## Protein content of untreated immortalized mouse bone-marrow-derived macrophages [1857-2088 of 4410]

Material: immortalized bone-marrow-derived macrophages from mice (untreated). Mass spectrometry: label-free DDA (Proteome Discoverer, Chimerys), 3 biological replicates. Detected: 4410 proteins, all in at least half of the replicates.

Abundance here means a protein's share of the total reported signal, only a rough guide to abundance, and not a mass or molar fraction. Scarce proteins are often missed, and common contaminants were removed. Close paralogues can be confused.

1857. Larp4b La-related protein 4B — 50 ppm
1858. Fam136a Protein FAM136A — 50 ppm
1859. Prorsd1 Prolyl-tRNA synthetase associated domain-containing protein 1 — 50 ppm
1860. Cdk6 Cyclin-dependent kinase 6 — 50 ppm
1861. Vps50 Syndetin — 50 ppm
1862. Ddx47 Probable ATP-dependent RNA helicase DDX47 — 50 ppm
1863. Rfc5 Replication factor C subunit 5 — 50 ppm
1864. Rpf2 Ribosome production factor 2 homolog — 50 ppm
1865. Ampd3 AMP deaminase 3 — 50 ppm
1866. Zc3h4 Zinc finger CCCH domain-containing protein 4 — 50 ppm
1867. Exoc7 Exocyst complex component 7 — 50 ppm
1868. Dnttip2 Deoxynucleotidyltransferase terminal-interacting protein 2 — 50 ppm
1869. Plod3 Multifunctional procollagen lysine hydroxylase and glycosyltransferase LH3 — 49 ppm
1870. Gyg1 Glycogenin-1 — 49 ppm
1871. Opa1 Dynamin-like GTPase OPA1, mitochondrial — 49 ppm
1872. Champ1 Chromosome alignment-maintaining phosphoprotein 1 — 49 ppm
1873. Riox2 Ribosomal oxygenase 2 — 49 ppm
1874. Arrb1 Beta-arrestin-1 — 49 ppm
1875. Sf3b5 Splicing factor 3B subunit 5 — 49 ppm
1876. Mthfd2 Bifunctional methylenetetrahydrofolate dehydrogenase/cyclohydrolase, mitochondrial — 49 ppm
1877. Cryzl1 Quinone oxidoreductase-like protein 1 — 49 ppm
1878. Usp39 Ubiquitin carboxyl-terminal hydrolase 39 — 49 ppm
1879. Dhx58 ATP-dependent RNA helicase DHX58 — 49 ppm
1880. Chmp2b Charged multivesicular body protein 2b — 49 ppm
1881. Rab31 Ras-related protein Rab-31 — 49 ppm
1882. Ccdc86 Coiled-coil domain-containing protein 86 — 49 ppm
1883. Cst3 Cystatin-C — 49 ppm
1884. Ubfd1 Ubiquitin domain-containing protein UBFD1 — 48 ppm
1885. Ctps2 CTP synthase 2 — 48 ppm
1886. Vps33b Vacuolar protein sorting-associated protein 33B — 48 ppm
1887. Ciao1 Probable cytosolic iron-sulfur protein assembly protein CIAO1 — 48 ppm
1888. Utp15 U3 small nucleolar RNA-associated protein 15 homolog — 48 ppm
1889. Syap1 Synapse-associated protein 1 — 48 ppm
1890. Apaf1 Apoptotic protease-activating factor 1 — 48 ppm
1891. Por NADPH--cytochrome P450 reductase — 48 ppm
1892. Tk1 Thymidine kinase, cytosolic — 48 ppm
1893. Pdcd10 Programmed cell death protein 10 — 48 ppm
1894. Rcsd1 CapZ-interacting protein — 48 ppm
1895. Nlrp3 NACHT, LRR and PYD domains-containing protein 3 — 48 ppm
1896. Vapa Vesicle-associated membrane protein-associated protein A — 48 ppm
1897. Rnf141 RING finger protein 141 — 48 ppm
1898. Cebpz CCAAT/enhancer-binding protein zeta — 48 ppm
1899. Bcas2 Pre-mRNA-splicing factor SPF27 — 48 ppm
1900. Snx27 Sorting nexin-27 — 48 ppm
1901. Rpa3 Replication protein A 14 kDa subunit — 48 ppm
1902. Cmss1 Protein CMSS1 — 48 ppm
1903. Parp14 Protein mono-ADP-ribosyltransferase PARP14 — 47 ppm
1904. Adgre1 Adhesion G protein-coupled receptor E1 — 47 ppm
1905. Arhgap17 Rho GTPase-activating protein 17 — 47 ppm
1906. Atrx Transcriptional regulator ATRX — 47 ppm
1907. Czib CXXC motif containing zinc binding protein — 47 ppm
1908. Rpl29 Large ribosomal subunit protein eL29 — 47 ppm
1909. Ift22 Intraflagellar transport protein 22 homolog — 47 ppm
1910. Capn1 Calpain-1 catalytic subunit — 47 ppm
1911. Map3k20 Mitogen-activated protein kinase kinase kinase 20 — 47 ppm
1912. Lin7c Protein lin-7 homolog C — 47 ppm
1913. Itsn1 Intersectin-1 — 47 ppm
1914. Hsd17b8 (3R)-3-hydroxyacyl-CoA dehydrogenase — 47 ppm
1915. Scaf8 SR-related and CTD-associated factor 8 — 47 ppm
1916. Specc1 Cytospin-B — 47 ppm
1917. Map2k2 Dual specificity mitogen-activated protein kinase kinase 2 — 46 ppm
1918. Mical1 [F-actin]-monooxygenase MICAL1 — 46 ppm
1919. Ppig Peptidyl-prolyl cis-trans isomerase G — 46 ppm
1920. Nab2 NGFI-A-binding protein 2 — 46 ppm
1921. Sqor Sulfide:quinone oxidoreductase, mitochondrial — 46 ppm
1922. Srp14 Signal recognition particle 14 kDa protein — 46 ppm
1923. Sh3glb2 Endophilin-B2 — 46 ppm
1924. Arhgap30 Rho GTPase-activating protein 30 — 46 ppm
1925. Abracl Costars family protein ABRACL — 46 ppm
1926. Pstpip1 Proline-serine-threonine phosphatase-interacting protein 1 — 46 ppm
1927. Gstp1 Glutathione S-transferase P 1 — 46 ppm
1928. Myo9b Unconventional myosin-IXb — 46 ppm
1929. Arfgap2 ADP-ribosylation factor GTPase-activating protein 2 — 46 ppm
1930. Ngdn Neuroguidin — 46 ppm
1931. Aak1 AP2-associated protein kinase 1 — 46 ppm
1932. Cbx1 Chromobox protein homolog 1 — 46 ppm
1933. Lztfl1 Leucine zipper transcription factor-like protein 1 — 46 ppm
1934. Pgm2l1 Glucose 1,6-bisphosphate synthase — 46 ppm
1935. Gcfc2 Intron Large complex component GCFC2 — 46 ppm
1936. Grk2 Beta-adrenergic receptor kinase 1 — 46 ppm
1937. Lancl1 Glutathione S-transferase LANCL1 — 46 ppm
1938. Rabl6 Rab-like protein 6 — 46 ppm
1939. Ppm1f Protein phosphatase 1F — 46 ppm
1940. Lman2 Vesicular integral-membrane protein VIP36 — 46 ppm
1941. Cmtr1 Cap-specific mRNA (nucleoside-2'-O-)-methyltransferase 1 — 46 ppm
1942. Gmpr GMP reductase 1 — 46 ppm
1943. Carm1 Histone-arginine methyltransferase CARM1 — 46 ppm
1944. Vta1 Vacuolar protein sorting-associated protein VTA1 homolog — 45 ppm
1945. Zranb2 Zinc finger Ran-binding domain-containing protein 2 — 45 ppm
1946. Nt5c 5'(3')-deoxyribonucleotidase, cytosolic type — 45 ppm
1947. Mad2l1 Mitotic spindle assembly checkpoint protein MAD2A — 45 ppm
1948. Dpp7 Dipeptidyl peptidase 2 — 45 ppm
1949. Ncoa3 Nuclear receptor coactivator 3 — 45 ppm
1950. Man2b2 Epididymis-specific alpha-mannosidase — 45 ppm
1951. Commd2 COMM domain-containing protein 2 — 45 ppm
1952. Slc25a4 ADP/ATP translocase 1 — 45 ppm
1953. Prkra Interferon-inducible double-stranded RNA-dependent protein kinase activator A — 45 ppm
1954. Wdhd1 WD repeat and HMG-box DNA-binding protein 1 — 45 ppm
1955. Pdcd6 Programmed cell death protein 6 — 45 ppm
1956. Naa20 N-alpha-acetyltransferase 20 — 45 ppm
1957. Ppp2r5a Serine/threonine-protein phosphatase 2A 56 kDa regulatory subunit alpha isoform — 45 ppm
1958. Tnfaip8l2 Tumor necrosis factor alpha-induced protein 8-like protein 2 — 45 ppm
1959. Mak16 Protein MAK16 homolog — 45 ppm
1960. Rufy1 RUN and FYVE domain-containing protein 1 — 45 ppm
1961. Smyd5 Protein-lysine N-trimethyltransferase SMYD5 — 45 ppm
1962. Rrp7a Ribosomal RNA-processing protein 7 homolog A — 45 ppm
1963. Rpp30 Ribonuclease P protein subunit p30 — 45 ppm
1964. Ndufa8 NADH dehydrogenase [ubiquinone] 1 alpha subcomplex subunit 8 — 45 ppm
1965. Rad21 Double-strand-break repair protein rad21 homolog — 45 ppm
1966. Gclm Glutamate--cysteine ligase regulatory subunit — 45 ppm
1967. H2-K1 H-2 class I histocompatibility antigen, K-B alpha chain — 45 ppm
1968. Igf2r Cation-independent mannose-6-phosphate receptor — 45 ppm
1969. Rab6a Ras-related protein Rab-6A — 45 ppm
1970. Parp3 Protein mono-ADP-ribosyltransferase PARP3 — 44 ppm
1971. Timm8b Mitochondrial import inner membrane translocase subunit Tim8 B — 44 ppm
1972. Hspa4l Heat shock 70 kDa protein 4L — 44 ppm
1973. Pex19 Peroxisomal biogenesis factor 19 — 44 ppm
1974. Synrg Synergin gamma — 44 ppm
1975. Asrgl1 Isoaspartyl peptidase/L-asparaginase — 44 ppm
1976. Ep400 E1A-binding protein p400 — 44 ppm
1977. Exoc8 Exocyst complex component 8 — 44 ppm
1978. Wdr82 WD repeat-containing protein 82 — 44 ppm
1979. Lrch4 Leucine-rich repeat and calponin homology domain-containing protein 4 — 44 ppm
1980. Clybl Citramalyl-CoA lyase, mitochondrial — 44 ppm
1981. Mat2b Methionine adenosyltransferase 2 subunit beta — 44 ppm
1982. Scaf1 Splicing factor, arginine/serine-rich 19 — 44 ppm
1983. Eif4a2 Eukaryotic initiation factor 4A-II — 44 ppm
1984. Nav1 Neuron navigator 1 — 44 ppm
1985. Dera Deoxyribose-phosphate aldolase — 44 ppm
1986. Irf3 Interferon regulatory factor 3 — 44 ppm
1987. Vps45 Vacuolar protein sorting-associated protein 45 — 44 ppm
1988. Manba Beta-mannosidase — 44 ppm
1989. Rbm10 RNA-binding protein 10 — 44 ppm
1990. Naga Alpha-N-acetylgalactosaminidase — 44 ppm
1991. Apip Methylthioribulose-1-phosphate dehydratase — 44 ppm
1992. Enoph1 Enolase-phosphatase E1 — 43 ppm
1993. Aif1 Allograft inflammatory factor 1 — 43 ppm
1994. Ivd Isovaleryl-CoA dehydrogenase, mitochondrial — 43 ppm
1995. Cyba Cytochrome b-245 light chain — 43 ppm
1996. Ppp1r9b Neurabin-2 — 43 ppm
1997. Hpf1 Histone PARylation factor 1 — 43 ppm
1998. Septin8 Septin-8 — 43 ppm
1999. Rbm22 Pre-mRNA-splicing factor RBM22 — 43 ppm
2000. Arl3 ADP-ribosylation factor-like protein 3 — 43 ppm
2001. Cc2d1a Coiled-coil and C2 domain-containing protein 1A — 43 ppm
2002. Wdr81 WD repeat-containing protein 81 — 43 ppm
2003. Hnrnpdl Heterogeneous nuclear ribonucleoprotein D-like — 43 ppm
2004. Tfip11 Tuftelin-interacting protein 11 — 43 ppm
2005. Adprs ADP-ribosylhydrolase ARH3 — 43 ppm
2006. Galm Galactose mutarotase — 43 ppm
2007. Dgkz Diacylglycerol kinase zeta — 43 ppm
2008. Dlg1 Disks large homolog 1 — 43 ppm
2009. Trmt112 Multifunctional methyltransferase subunit TRM112-like protein — 43 ppm
2010. Babam2 BRISC and BRCA1-A complex member 2 — 43 ppm
2011. Ufc1 Ubiquitin-fold modifier-conjugating enzyme 1 — 43 ppm
2012. Q91V76 Ester hydrolase C11orf54 homolog — 43 ppm
2013. Ccdc50 Coiled-coil domain-containing protein 50 — 43 ppm
2014. Sin3a Paired amphipathic helix protein Sin3a — 43 ppm
2015. Golga2 Golgin subfamily A member 2 — 43 ppm
2016. Armc8 Armadillo repeat-containing protein 8 — 43 ppm
2017. Dcaf13 DDB1- and CUL4-associated factor 13 — 42 ppm
2018. Glrx5 Glutaredoxin-related protein 5, mitochondrial — 42 ppm
2019. Thoc6 THO complex subunit 6 homolog — 42 ppm
2020. Bod1l Biorientation of chromosomes in cell division protein 1-like 1 — 42 ppm
2021. Gna13 Guanine nucleotide-binding protein subunit alpha-13 — 42 ppm
2022. Fcho2 F-BAR domain only protein 2 — 42 ppm
2023. Max Protein max — 42 ppm
2024. Cybb NADPH oxidase 2 — 42 ppm
2025. Msr1 Macrophage scavenger receptor types I and II — 42 ppm
2026. Vps39 Vam6/Vps39-like protein — 42 ppm
2027. Ciao2b Cytosolic iron-sulfur assembly component 2B — 42 ppm
2028. Ccdc25 Coiled-coil domain-containing protein 25 — 42 ppm
2029. Acox1 Peroxisomal acyl-coenzyme A oxidase 1 — 42 ppm
2030. Clasp2 CLIP-associating protein 2 — 42 ppm
2031. Fxr2 RNA-binding protein FXR2 — 42 ppm
2032. Mfap1b Microfibrillar-associated protein 1B — 42 ppm
2033. Rnaseh2c Ribonuclease H2 subunit C — 42 ppm
2034. Gnaq Guanine nucleotide-binding protein G(q) subunit alpha — 42 ppm
2035. Acot1 Acyl-coenzyme A thioesterase 1 — 42 ppm
2036. Creld2 Protein disulfide isomerase Creld2 — 42 ppm
2037. Snf8 Vacuolar-sorting protein SNF8 — 42 ppm
2038. Parvb Beta-parvin — 42 ppm
2039. Psmg3 Proteasome assembly chaperone 3 — 42 ppm
2040. Dap3 Small ribosomal subunit protein mS29 — 41 ppm
2041. Lsg1 Large subunit GTPase 1 homolog — 41 ppm
2042. Cd74 H-2 class II histocompatibility antigen gamma chain — 41 ppm
2043. Hook3 Protein Hook homolog 3 — 41 ppm
2044. Gtf3c4 General transcription factor 3C polypeptide 4 — 41 ppm
2045. Rbm26 RNA-binding protein 26 — 41 ppm
2046. Ndrg2 Protein NDRG2 — 41 ppm
2047. Hck Tyrosine-protein kinase HCK — 41 ppm
2048. Vdac1 Non-selective voltage-gated ion channel VDAC1 — 41 ppm
2049. Me1 NADP-dependent malic enzyme — 41 ppm
2050. Nagk N-acetyl-D-glucosamine kinase — 41 ppm
2051. Ints7 Integrator complex subunit 7 — 41 ppm
2052. Cdc23 Cell division cycle protein 23 homolog — 41 ppm
2053. Rufy3 Protein RUFY3 — 41 ppm
2054. Pcyt2 Ethanolamine-phosphate cytidylyltransferase — 41 ppm
2055. Hadh Hydroxyacyl-coenzyme A dehydrogenase, mitochondrial — 41 ppm
2056. Pold3 DNA polymerase delta subunit 3 — 41 ppm
2057. Smg8 Nonsense-mediated mRNA decay factor SMG8 — 40 ppm
2058. Wdr26 WD repeat-containing protein 26 — 40 ppm
2059. Pef1 Peflin — 40 ppm
2060. Urod Uroporphyrinogen decarboxylase — 40 ppm
2061. Ralb Ras-related protein Ral-B — 40 ppm
2062. Gigyf2 GRB10-interacting GYF protein 2 — 40 ppm
2063. Ilkap Integrin-linked kinase-associated serine/threonine phosphatase 2C — 40 ppm
2064. Gatb Glutamyl-tRNA(Gln) amidotransferase subunit B, mitochondrial — 40 ppm
2065. Emsy BRCA2-interacting transcriptional repressor EMSY — 40 ppm
2066. Actbl2 Beta-actin-like protein 2 — 40 ppm
2067. Znf622 Cytoplasmic 60S subunit biogenesis factor ZNF622 — 40 ppm
2068. Noc2l Nucleolar complex protein 2 homolog — 40 ppm
2069. Ptpn11 Tyrosine-protein phosphatase non-receptor type 11 — 40 ppm
2070. Polr2h DNA-directed RNA polymerases I, II, and III subunit RPABC3 — 40 ppm
2071. Vps41 Vacuolar protein sorting-associated protein 41 homolog — 40 ppm
2072. Hypk Huntingtin-interacting protein K — 40 ppm
2073. Ncdn Neurochondrin — 40 ppm
2074. Thumpd3 tRNA (guanine(6)-N(2))-methyltransferase THUMP3 — 40 ppm
2075. Stam2 Signal transducing adapter molecule 2 — 40 ppm
2076. Akr1b7 Aldo-keto reductase family 1 member B7 — 40 ppm
2077. Prkrip1 PRKR-interacting protein 1 — 40 ppm
2078. Prrc1 Protein PRRC1 — 40 ppm
2079. Zwint Outer kinetochore KNL1 complex subunit ZWINT — 40 ppm
2080. Wdr48 WD repeat-containing protein 48 — 40 ppm
2081. Ndufs6 NADH dehydrogenase [ubiquinone] iron-sulfur protein 6, mitochondrial — 40 ppm
2082. Srsf4 Serine/arginine-rich splicing factor 4 — 40 ppm
2083. Rraga Ras-related GTP-binding protein A — 40 ppm
2084. Kpna6 Importin subunit alpha-7 — 40 ppm
2085. Mrfap1 MORF4 family-associated protein 1 — 40 ppm
2086. Ints1 Integrator complex subunit 1 — 40 ppm
2087. Rasa4 Ras GTPase-activating protein 4 — 40 ppm
2088. Htatsf1 17S U2 SnRNP complex component HTATSF1 — 39 ppm